**Homo sapiens DUSP5 (Dual specificity protein phosphatase 5) [Q16690]**

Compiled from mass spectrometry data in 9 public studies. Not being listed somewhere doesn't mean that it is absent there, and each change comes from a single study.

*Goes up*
- primary B cells isolated from human peripheral blood and cultured; EBV infection (2 days) vs uninfected: 4.9-fold (n=3)
- primary B cells isolated from human peripheral blood and cultured; EBV infection (4 days) vs uninfected: 4.4-fold (n=3)
- primary B cells isolated from human peripheral blood and cultured; EBV infection (7 days) vs uninfected: 5.1-fold (n=3)
- primary B cells isolated from human peripheral blood and cultured; EBV infection (14 days) vs uninfected: 5.8-fold (n=3)
- primary B cells isolated from human peripheral blood and cultured; EBV infection (28 days) vs uninfected: 3.8-fold (n=3)
- human IMR90 lung fibroblasts; 8 uM Bortezomib (4 h) vs untreated, proliferative cells: quantified only in Prolif. + Bortezomib (n=4)
- human IMR90 lung fibroblasts; 8 uM Bortezomib (4 h) vs untreated, senescent cells: quantified only in Senescent + Bortezomib (n=4)
- human JMSU1 bladder cancer cells; erdafitinib-resistant vs parental: 3.7-fold (n=3)
- human MM.1S multiple myeloma cells; palbociclib (24 h) vs DMSO: 1.6-fold (n=2)
- human MM.1S multiple myeloma cells; YKL-06-102 (24 h) vs DMSO: 1.6-fold (n=2)
- human MM1.S multiple myeloma cells; YX968 (0.05 µM, 3 h) vs DMSO: 2-fold (n=2)
- human OPM2 multiple myeloma cells; 100 nM carfilzomib (4 h) vs DMSO: 1.8-fold (n=3)
- human OPM2 multiple myeloma cells; 3 nM carfilzomib (16 h) vs DMSO: 2.2-fold (n=3)
- human PC3 cells; compound T (48 h) vs DMSO: 2.4-fold (n=3)

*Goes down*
- PMA-differentiated human THP-1 macrophages; MVA infection (4 h) vs mock-infected (4 h): 4.8-fold (n=2)
- PMA-differentiated human THP-1 macrophages; MVA infection (12 h) vs mock-infected (12 h): 4.6-fold (n=2)
- PMA-differentiated human THP-1 macrophages; MVA infection with cytosine arabinoside (12 h) vs mock-infected (12 h): 5.8-fold (n=2)

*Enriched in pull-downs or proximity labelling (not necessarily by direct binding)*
- anti-FLAG pull-downs from human DU145 cells; SpCas9-Flag pull-down vs negative control pull-down: quantified only in SpCas9-Flag (n=3)